Title: Endolytic peptidoglycan transglycosylase RlpA (rlpA) in Pseudomonas aeruginosa

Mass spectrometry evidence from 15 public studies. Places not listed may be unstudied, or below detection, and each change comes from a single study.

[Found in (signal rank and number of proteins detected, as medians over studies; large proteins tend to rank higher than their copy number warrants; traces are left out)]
• cultured cells (Pseudomonas aeruginosa with Pseudomonas phage WCHPA-P1); no. 460 of 3400 (1 study)
• cultured cells (Pseudomonas aeruginosa with Pseudomonas phage phiKZ); no. 720 of 3300 (1 study)
• cultured cells; no. 1400 of 2800 (10 studies, middle half 1100 to 1500)

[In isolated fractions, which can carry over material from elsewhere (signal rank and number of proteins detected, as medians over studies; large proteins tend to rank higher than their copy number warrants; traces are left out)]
• cultured cells, membranes; no. 120 of 430 (1 study)
• cultured cells, extracellular vesicles; no. 360 of 1500 (2 studies, 180 to 550)

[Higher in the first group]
• 10 µM calprotectin vs untreated, in Pseudomonas aeruginosa PA14 cells grown in metal-replete chemically defined medium: 1.6× (n=5)
• carbenicillin (4 h) vs untreated 4 h control, in Pseudomonas aeruginosa clinical isolate LESB58 grown in cation-adjusted Mueller-Hinton broth: 1.9× (n=4)
• 3 h vs 1 h of growth, in Pseudomonas aeruginosa PA14 liquid cultures: 2.6× (n=4)

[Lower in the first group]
• 10 h vs 1 h of growth, in Pseudomonas aeruginosa PA14 liquid cultures: 1.5× (n=4)